NCU02634 (Pru domain-containing protein) in Neurospora crassa

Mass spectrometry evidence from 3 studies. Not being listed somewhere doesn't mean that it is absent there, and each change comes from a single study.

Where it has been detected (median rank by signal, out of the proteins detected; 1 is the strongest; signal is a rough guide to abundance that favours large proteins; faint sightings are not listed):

  cultured cells [no. 1000 of 3200 (2 studies, 830 to 1200)]
  conidia [no. 1300 of 3600 (1 study)]
  mycelium [no. 1300 of 3600 (1 study)]